# Proteins co-purifying with TAP-tagged LSU1 in 10-day Arabidopsis thaliana seedlings grown without sulfur

The plant-specific LSU proteins are small coiled-coil proteins strongly induced by sulfur starvation and implicated as hubs integrating stress signals. Col-0 seedlings constitutively expressing LSU1 fused to a TAP tag, or the tag alone as control, were grown for 10 days on sulfur-deficient medium, and tandem affinity purifications were analysed to find proteins co-purifying with LSU1.

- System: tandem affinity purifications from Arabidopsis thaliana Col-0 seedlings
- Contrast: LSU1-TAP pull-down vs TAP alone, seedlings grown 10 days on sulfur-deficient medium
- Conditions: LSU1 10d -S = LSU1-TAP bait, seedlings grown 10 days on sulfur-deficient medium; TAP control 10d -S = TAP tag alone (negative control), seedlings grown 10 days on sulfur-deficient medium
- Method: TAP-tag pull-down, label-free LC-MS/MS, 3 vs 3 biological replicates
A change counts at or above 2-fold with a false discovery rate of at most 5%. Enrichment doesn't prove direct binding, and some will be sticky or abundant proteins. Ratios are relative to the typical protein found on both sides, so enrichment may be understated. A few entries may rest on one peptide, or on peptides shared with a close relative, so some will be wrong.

Of 37 proteins compared, 2 were enriched.

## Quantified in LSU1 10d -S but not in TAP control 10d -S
{"gene name": "At1g29740", "description": "non-specific serine/threonine protein kinase", "replicates detected": "3/3"}
{"gene name": "LSU1", "description": "Protein RESPONSE TO LOW SULFUR 1", "replicates detected": "3/3"}

Besides the LSU1 bait, a serine/threonine protein kinase encoded by At1g29740 was detected only in the LSU1 purifications, making it a candidate partner under prolonged sulfur deficiency. Co-purification does not show direct binding, and this candidate would need confirmation by an independent method.